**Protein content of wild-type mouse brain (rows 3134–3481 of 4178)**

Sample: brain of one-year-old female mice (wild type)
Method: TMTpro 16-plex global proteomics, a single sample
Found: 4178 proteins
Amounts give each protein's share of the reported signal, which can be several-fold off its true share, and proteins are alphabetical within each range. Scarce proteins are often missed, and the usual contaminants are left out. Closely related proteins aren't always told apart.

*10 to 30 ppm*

| gene | description |
| --- | --- |
| Aars2 | Alanine--tRNA ligase, mitochondrial |
| Abca8b | ABC-type organic anion transporter ABCA8B |
| Abcc2 | ATP-binding cassette sub-family C member 2 |
| Abcc3 | ATP-binding cassette sub-family C member 3 |
| Abhd6 | Monoacylglycerol lipase ABHD6 |
| Ablim3 | Actin-binding LIM protein 3 |
| Acacb | Acetyl-CoA carboxylase 2 |
| Acot3 | Acyl-coenzyme A thioesterase 3 |
| Acot4 | Peroxisomal succinyl-coenzyme A thioesterase |
| Actl6a | Actin-like protein 6A |
| Agpat1 | 1-acyl-sn-glycerol-3-phosphate acyltransferase alpha |
| Agps | Alkyldihydroxyacetonephosphate synthase, peroxisomal |
| Agt | Angiotensinogen |
| Aif1l | Allograft inflammatory factor 1-like |
| Aifm2 | Ferroptosis suppressor protein 1 |
| Ajm1 | Apical junction component 1 homolog |
| Akap8 | A-kinase anchor protein 8 |
| Akt3 | RAC-gamma serine/threonine-protein kinase |
| Alkbh5 | RNA demethylase ALKBH5 |
| Aqp1 | Aquaporin-1 |
| Arfgap3 | ADP-ribosylation factor GTPase-activating protein 3 |
| Arhgap23 | Rho GTPase-activating protein 23 |
| Arhgap35 | Rho GTPase-activating protein 35 |
| Arhgap45 | Rho GTPase-activating protein 45 |
| Arhgap5 | Rho GTPase-activating protein 5 |
| Arid1a | AT-rich interactive domain-containing protein 1A |
| Armc8 | Armadillo repeat-containing protein 8 |
| Atg2b | Autophagy-related protein 2 homolog B |
| Atl1 | Atlastin-1 |
| Atp2c1 | Calcium-transporting ATPase type 2C member 1 |
| Atp6ap2 | Renin receptor |
| Bri3bp | BRI3-binding protein |
| Brox | BRO1 domain-containing protein BROX |
| Bzw2 | eIF5-mimic protein 1 |
| C2cd2l | Phospholipid transfer protein C2CD2L |
| Ca12 | Carbonic anhydrase 12 |
| Ca5b | Carbonic anhydrase 5B, mitochondrial |
| Camlg | Guided entry of tail-anchored proteins factor CAMLG |
| Casp1 | Caspase-1 |
| Cavin3 | Caveolae-associated protein 3 |
| Ccdc25 | Coiled-coil domain-containing protein 25 |
| Ccdc47 | PAT complex subunit CCDC47 |
| Ccdc88a | Girdin |
| Cd38 | ADP-ribosyl cyclase/cyclic ADP-ribose hydrolase 1 |
| Cdc73 | Parafibromin |
| Cdh11 | Cadherin-11 |
| Cdhr5 | Cadherin-related family member 5 |
| Cdk5rap3 | CDK5 regulatory subunit-associated protein 3 |
| Cela2a | Chymotrypsin-like elastase family member 2A |
| Cfap20 | Cilia- and flagella-associated protein 20 |
| Cggbp1 | CGG triplet repeat-binding protein 1 |
| Clip2 | CAP-Gly domain-containing linker protein 2 |
| Clns1a | Methylosome subunit pICln |
| Clpb | Mitochondrial disaggregase |
| Cmya5 | Cardiomyopathy-associated protein 5 |
| Cnnm3 | Metal transporter CNNM3 |
| Colgalt1 | Procollagen galactosyltransferase 1 |
| Commd10 | COMM domain-containing protein 10 |
| Commd8 | COMM domain-containing protein 8 |
| Cox15 | Heme A synthase COX15 |
| Cpeb2 | Cytoplasmic polyadenylation element-binding protein 2 |
| Cpne4 | Copine-4 |
| Cpq | Carboxypeptidase Q |
| Crlf3 | Cytokine receptor-like factor 3 |
| Cspg4 | Chondroitin sulfate proteoglycan 4 |
| Ctnnbl1 | Beta-catenin-like protein 1 |
| Ctps2 | CTP synthase 2 |
| Ctso | Cathepsin O |
| Cttnbp2 | Cortactin-binding protein 2 |
| Cutc | Copper homeostasis protein cutC homolog |
| Cyp2a12 | Cytochrome P450 2A12 |
| Dcaf8 | DDB1- and CUL4-associated factor 8 |
| Dennd3 | DENN domain-containing protein 3 |
| Dennd4c | DENN domain-containing protein 4C |
| Dhcr7 | 7-dehydrocholesterol reductase |
| Dhrs7 | Dehydrogenase/reductase SDR family member 7 |
| Dhtkd1 | 2-oxoadipate dehydrogenase complex component E1 |
| Dhx36 | ATP-dependent DNA/RNA helicase DHX36 |
| Diaph2 | Protein diaphanous homolog 2 |
| Dlg3 | Disks large homolog 3 |
| Dlgap3 | Disks large-associated protein 3 |
| Dnajc2 | DnaJ homolog subfamily C member 2 |
| Dpy30 | Protein dpy-30 homolog |
| Dtymk | Thymidylate kinase |
| Efl1 | Elongation factor-like GTPase 1 |
| Elac2 | Zinc phosphodiesterase ELAC protein 2 |
| Emc3 | ER membrane protein complex subunit 3 |
| Engase | Cytosolic endo-beta-N-acetylglucosaminidase |
| Enpp1 | Ectonucleotide pyrophosphatase/phosphodiesterase family member 1 |
| Enpp3 | Ectonucleotide pyrophosphatase/phosphodiesterase family member 3 |
| Epb41l5 | Band 4.1-like protein 5 |
| Ephb2 | Ephrin type-B receptor 2 |
| Epx | Eosinophil peroxidase |
| Exd2 | Exonuclease 3'-5' domain-containing protein 2 |
| Exoc1 | Exocyst complex component 1 |
| F11r | Junctional adhesion molecule A |
| Fdx2 | Ferredoxin-2, mitochondrial |
| Fhip1b | FHF complex subunit HOOK-interacting protein 1B |
| Fhip2a | FHF complex subunit HOOK interacting protein 2A |
| Fhod1 | FH1/FH2 domain-containing protein 1 |
| Foxk1 | Forkhead box protein K1 |
| Gbp3 | Guanylate-binding protein 3 |
| Gfm2 | Ribosome-releasing factor 2, mitochondrial |
| Ggps1 | Geranylgeranyl pyrophosphate synthase |
| Gipc2 | PDZ domain-containing protein GIPC2 |
| Gnb4 | Guanine nucleotide-binding protein subunit beta-4 |
| Gne | Bifunctional UDP-N-acetylglucosamine 2-epimerase/N-acetylmannosamine kinase |
| Gnl1 | Guanine nucleotide-binding protein-like 1 |
| Gnpat | Dihydroxyacetone phosphate acyltransferase |
| Golim4 | Golgi integral membrane protein 4 |
| Gorasp2 | Golgi reassembly-stacking protein 2 |
| Gp1ba | Platelet glycoprotein Ib alpha chain |
| Gtf2a1 | Transcription initiation factor IIA subunit 1 |
| Gvin1 | Interferon-induced very large GTPase 1 |
| Hars2 | Histidine--tRNA ligase, mitochondrial |
| Hbs1l | HBS1-like protein |
| Herc4 | Probable E3 ubiquitin-protein ligase HERC4 |
| Hsd17b2 | Estradiol 17-beta-dehydrogenase 2 |
| Hsdl1 | Inactive hydroxysteroid dehydrogenase-like protein 1 |
| Hspb8 | Heat shock protein beta-8 |
| Iba57 | Iron-sulfur cluster assembly factor IBA57, mitochondrial |
| Ift88 | Intraflagellar transport protein 88 homolog |
| Ints3 | Integrator complex subunit 3 |
| Irf3 | Interferon regulatory factor 3 |
| Itga5 | Integrin alpha-5 |
| Itga7 | Integrin alpha-7 |
| Itga8 | Integrin alpha-8 |
| Itgb8 | Integrin beta-8 |
| Kifbp | KIF-binding protein |
| Kpna6 | Importin subunit alpha-7 |
| Kyat1 | Kynurenine--oxoglutarate transaminase 1 |
| Lclat1 | Lysocardiolipin acyltransferase 1 |
| Lcn2 | Neutrophil gelatinase-associated lipocalin |
| Lgals4 | Galectin-4 |
| Lias | Lipoyl synthase, mitochondrial |
| Lifr | Leukemia inhibitory factor receptor |
| Lipa | Lysosomal acid lipase/cholesteryl ester hydrolase |
| Lipe | Hormone-sensitive lipase |
| Lmod1 | Leiomodin-1 |
| Lpcat1 | Lysophosphatidylcholine acyltransferase 1 |
| Lrrc7 | Leucine-rich repeat-containing protein 7 |
| Lsm8 | U6 snRNA-associated Sm-like protein LSm8 |
| Lss | Lanosterol synthase |
| Ltbp1 | Latent-transforming growth factor beta-binding protein 1 |
| Lyplal1 | Lysophospholipase-like protein 1 |
| Mad1l1 | Mitotic spindle assembly checkpoint protein MAD1 |
| Maea | E3 ubiquitin-protein transferase MAEA |
| Magt1 | Dolichyl-diphosphooligosaccharide--protein glycosyltransferase subunit MAGT1 |
| Manba | Beta-mannosidase |
| Mcm4 | DNA replication licensing factor MCM4 |
| Mcm6 | DNA replication licensing factor MCM6 |
| Mcrip1 | Mapk-regulated corepressor-interacting protein 1 |
| Mettl3 | N(6)-adenosine-methyltransferase catalytic subunit METTL3 |
| Mocs2 | Molybdopterin synthase sulfur carrier subunit |
| Mrpl1 | Large ribosomal subunit protein uL1m |
| Mrpl13 | Large ribosomal subunit protein uL13m |
| Mrpl40 | Large ribosomal subunit protein mL40 |
| Mrpl41 | Large ribosomal subunit protein mL41 |
| Mrpl46 | Large ribosomal subunit protein mL46 |
| Mrpl50 | Large ribosomal subunit protein mL50 |
| Mrpl53 | Large ribosomal subunit protein mL53 |
| Mrpl58 | Large ribosomal subunit protein mL62 |
| Mrps11 | Small ribosomal subunit protein uS11m |
| Mrps31 | Small ribosomal subunit protein mS31 |
| Mtif2 | Translation initiation factor IF-2, mitochondrial |
| Mtres1 | Mitochondrial transcription rescue factor 1 |
| Mtrex | Exosome RNA helicase MTR4 |
| Mtss1 | Protein MTSS 1 |
| Myadm | Myeloid-associated differentiation marker |
| Myo7b | Unconventional myosin-VIIb |
| Nags | N-acetylglutamate synthase, mitochondrial |
| Nars2 | Asparaginyl-tRNA synthetase |
| Ncbp1 | Nuclear cap-binding protein subunit 1 |
| Ncf4 | Neutrophil cytosol factor 4 |
| Ncoa5 | Nuclear receptor coactivator 5 |
| Ndufaf8 | NADH dehydrogenase [ubiquinone] 1 alpha subcomplex assembly factor 8 |
| Nenf | Neudesin |
| Nol3 | Nucleolar protein 3 |
| Npc1 | NPC intracellular cholesterol transporter 1 |
| Nrp1 | Neuropilin-1 |
| Nucb2 | Nucleobindin-2 |
| Nudcd2 | NudC domain-containing protein 2 |
| Nudt12 | NAD-capped RNA hydrolase NUDT12 |
| Nudt16l1 | Tudor-interacting repair regulator protein |
| Nudt5 | ADP-sugar pyrophosphatase |
| Nudt8 | Mitochondrial coenzyme A diphosphatase NUDT8 |
| Nup210 | Nuclear pore membrane glycoprotein 210 |
| Nup50 | Nuclear pore complex protein Nup50 |
| Nup54 | Nuclear pore complex protein Nup54 |
| Nxf1 | Nuclear RNA export factor 1 |
| Oard1 | ADP-ribose glycohydrolase OARD1 |
| Ociad2 | OCIA domain-containing protein 2 |
| Optn | Optineurin |
| Osgep | tRNA N6-adenosine threonylcarbamoyltransferase |
| P01843 | Ig lambda-1 chain C region |
| P4ha1 | Prolyl 4-hydroxylase subunit alpha-1 |
| Pafah1b2 | Platelet-activating factor acetylhydrolase IB subunit alpha2 |
| Palld | Palladin |
| Papss1 | Bifunctional 3'-phosphoadenosine 5'-phosphosulfate synthase 1 |
| Parp3 | Protein mono-ADP-ribosyltransferase PARP3 |
| Parvb | Beta-parvin |
| Pcyt1a | Choline-phosphate cytidylyltransferase A |
| Pdcd4 | Programmed cell death protein 4 |
| Pdcl | Phosducin-like protein |
| Pdzd8 | PDZ domain-containing protein 8 |
| Penk | Proenkephalin-A |
| Pi4k2a | Phosphatidylinositol 4-kinase type 2-alpha |
| Pigk | GPI-anchor transamidase |
| Pik3c3 | Phosphatidylinositol 3-kinase catalytic subunit type 3 |
| Pnkp | Bifunctional polynucleotide phosphatase/kinase |
| Pnpo | Pyridoxine-5'-phosphate oxidase |
| Polr2e | DNA-directed RNA polymerases I, II, and III subunit RPABC1 |
| Ppp1r3f | Protein phosphatase 1 regulatory subunit 3F |
| Ppp4r1 | Serine/threonine-protein phosphatase 4 regulatory subunit 1 |
| Psmg1 | Proteasome assembly chaperone 1 |
| Ptgr1 | Prostaglandin reductase 1 |
| Ptgs1 | Prostaglandin G/H synthase 1 |
| Pycr2 | Pyrroline-5-carboxylate reductase 2 |
| Q5EBG8 | Uncharacterized protein C1orf50 homolog |
| Rab23 | Ras-related protein Rab-23 |
| Rab27a | Ras-related protein Rab-27A |
| Rab34 | Ras-related protein Rab-34 |
| Rae1 | mRNA export factor |
| Rars2 | Probable arginine--tRNA ligase, mitochondrial |
| Rasip1 | Ras-interacting protein 1 |
| Rbm10 | RNA-binding protein 10 |
| Rbm17 | Splicing factor 45 |
| Rbpms | RNA-binding protein with multiple splicing |
| Rcn1 | Reticulocalbin-1 |
| Rcn3 | Reticulocalbin-3 |
| Reps1 | RalBP1-associated Eps domain-containing protein 1 |
| Retreg2 | Reticulophagy regulator 2 |
| Retsat | All-trans-retinol 13,14-reductase |
| Rgs14 | Regulator of G-protein signaling 14 |
| Rhoc | Rho-related GTP-binding protein RhoC |
| Ripor1 | Rho family-interacting cell polarization regulator 1 |
| Rmc1 | Regulator of MON1-CCZ1 complex |
| Rnaset2a | Ribonuclease T2-A |
| Rpl19 | Large ribosomal subunit protein eL19 |
| Rprd2 | Regulation of nuclear pre-mRNA domain-containing protein 2 |
| Rps28 | Small ribosomal subunit protein eS28 |
| Rrm1 | Ribonucleoside-diphosphate reductase large subunit |
| Rtf2 | Replication termination factor 2 |
| Safb | Scaffold attachment factor B1 |
| Samd9l | Sterile alpha motif domain-containing protein 9-like |
| Sarm1 | NAD(+) hydrolase SARM1 |
| Sat2 | Thialysine N-epsilon-acetyltransferase |
| Scfd2 | Sec1 family domain-containing protein 2 |
| Sec23b | Protein transport protein Sec23B |
| Sec24a | Protein transport protein Sec24A |
| Sec61b | Protein transport protein Sec61 subunit beta |
| Sel1l | Protein sel-1 homolog 1 |
| Serac1 | Protein SERAC1 |
| Serpina10 | Protein Z-dependent protease inhibitor |
| Serpine2 | Glia-derived nexin |
| Sgca | Alpha-sarcoglycan |
| Sgpl1 | Sphingosine-1-phosphate lyase 1 |
| Slc22a4 | Solute carrier family 22 member 4 |
| Slc25a25 | Mitochondrial adenyl nucleotide antiporter SLC25A25 |
| Slc25a42 | Mitochondrial coenzyme A transporter SLC25A42 |
| Slc39a7 | Zinc transporter SLC39A7 |
| Slc43a2 | Large neutral amino acids transporter small subunit 4 |
| Slc44a2 | Choline transporter-like protein 2 |
| Smarcb1 | SWI/SNF-related matrix-associated actin-dependent regulator of chromatin subfamily B member 1 |
| Smpdl3a | Cyclic GMP-AMP phosphodiesterase SMPDL3A |
| Snrpf | Small nuclear ribonucleoprotein F |
| Sntb1 | Beta-1-syntrophin |
| Snx4 | Sorting nexin-4 |
| Spon1 | Spondin-1 |
| Spryd7 | SPRY domain-containing protein 7 |
| Sqstm1 | Sequestosome-1 |
| Srsf10 | Serine/arginine-rich splicing factor 10 |
| Stag2 | Cohesin subunit SA-2 |
| Stam2 | Signal transducing adapter molecule 2 |
| Stk10 | Serine/threonine-protein kinase 10 |
| Strn3 | Striatin-3 |
| Stub1 | E3 ubiquitin-protein ligase CHIP |
| Stx17 | Syntaxin-17 |
| Stx3 | Syntaxin-3 |
| Stx4 | Syntaxin-4 |
| Stx8 | Syntaxin-8 |
| Sult1b1 | Sulfotransferase 1B1 |
| Supt6h | Transcription elongation factor SPT6 |
| Surf4 | Surfeit locus protein 4 |
| Synpo2l | Synaptopodin 2-like protein |
| Tab1 | TGF-beta-activated kinase 1 and MAP3K7-binding protein 1 |
| Tacc1 | Transforming acidic coiled-coil-containing protein 1 |
| Tango2 | Transport and Golgi organization 2 homolog |
| Taok3 | Serine/threonine-protein kinase TAO3 |
| Tapbp | Tapasin |
| Tars2 | Threonine--tRNA ligase, mitochondrial |
| Tatdn1 | Deoxyribonuclease TATDN1 |
| Tbc1d13 | TBC1 domain family member 13 |
| Tbc1d22a | TBC1 domain family member 22A |
| Tcerg1 | Transcription elongation regulator 1 |
| Thoc2 | THO complex subunit 2 |
| Thumpd3 | tRNA (guanine(6)-N(2))-methyltransferase THUMP3 |
| Thyn1 | Thymocyte nuclear protein 1 |
| Timm22 | Mitochondrial import inner membrane translocase subunit Tim22 |
| Timm23 | Mitochondrial import inner membrane translocase subunit Tim23 |
| Timm8b | Mitochondrial import inner membrane translocase subunit Tim8 B |
| Timmdc1 | Complex I assembly factor TIMMDC1, mitochondrial |
| Tlr3 | Toll-like receptor 3 |
| Tmbim6 | Bax inhibitor 1 |
| Tmco1 | Calcium load-activated calcium channel |
| Tmed9 | Transmembrane emp24 domain-containing protein 9 |
| Tmem135 | Transmembrane protein 135 |
| Tmem143 | Transmembrane protein 143 |
| Tmem263 | Transmembrane protein 263 |
| Tmem87a | Transmembrane protein 87A |
| Tmlhe | Trimethyllysine dioxygenase, mitochondrial |
| Tnfaip8 | Tumor necrosis factor alpha-induced protein 8 |
| Trappc12 | Trafficking protein particle complex subunit 12 |
| Trim25 | E3 ubiquitin/ISG15 ligase TRIM25 |
| Triobp | TRIO and F-actin-binding protein |
| Trmt112 | Multifunctional methyltransferase subunit TRM112-like protein |
| Trmt1l | tRNA (guanine(27)-N(2))-dimethyltransferase |
| Tsc2 | Tuberin |
| Tsr2 | Pre-rRNA-processing protein TSR2 homolog |
| Ttc1 | Tetratricopeptide repeat protein 1 |
| Ttpa | Alpha-tocopherol transfer protein |
| Tubg1 | Tubulin gamma-1 chain |
| Txndc12 | Thioredoxin domain-containing protein 12 |
| Txndc9 | Thioredoxin domain-containing protein 9 |
| Ube2z | Ubiquitin-conjugating enzyme E2 Z |
| Ube3c | Ubiquitin-protein ligase E3C |
| Ubqln4 | Ubiquilin-4 |
| Ubxn2b | UBX domain-containing protein 2B |
| Ubxn4 | UBX domain-containing protein 4 |
| Unc13a | Protein unc-13 homolog A |
| Urod | Uroporphyrinogen decarboxylase |
| Uros | Uroporphyrinogen-III synthase |
| Usp39 | Ubiquitin carboxyl-terminal hydrolase 39 |
| Vill | Villin-like protein |
| Vps16 | Vacuolar protein sorting-associated protein 16 homolog |
| Vps37c | Vacuolar protein sorting-associated protein 37C |
| Vps51 | Vacuolar protein sorting-associated protein 51 homolog |
| Wdr11 | WD repeat-containing protein 11 |
| Wdr77 | Methylosome protein WDR77 |
| Xpnpep3 | Xaa-Pro aminopeptidase 3 |
| Xrcc6 | X-ray repair cross-complementing protein 6 |
| Zc3h13 | Zinc finger CCCH domain-containing protein 13 |
| Zc3h15 | Zinc finger CCCH domain-containing protein 15 |
| Zer1 | Protein zer-1 homolog |
| Zfr | Zinc finger RNA-binding protein |
| Zmat2 | Zinc finger matrin-type protein 2 |
| Zpr1 | Zinc finger protein ZPR1 |
| Zzef1 | Zinc finger ZZ-type and EF-hand domain-containing protein 1 |